# Tekt3 Tektin-3, Mus musculus [Q6X6Z7]

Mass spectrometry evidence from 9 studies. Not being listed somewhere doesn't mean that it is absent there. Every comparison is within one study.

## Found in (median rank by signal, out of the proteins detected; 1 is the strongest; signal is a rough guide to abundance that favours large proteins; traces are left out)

- sperm | rank 260 of 4600 (2 studies, 87 to 420)
- testis | rank 1700 of 5500 (4 studies, 1400 to 1900)
- round spermatids | rank 2700 of 6100 (2 studies, 2500 to 2900)

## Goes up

- early diplotene vs late pachytene spermatocytes, in sorted male germ cells from mouse testis: 8.1× (n=3)

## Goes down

- Tmem232 knockout vs wild type, in sperm from the cauda epididymis of 8-week-old male mice: 2.7× (n=3)
- Mov10l1 conditional knockout vs littermate control, in testes of adult mice: 7.4× (n=5)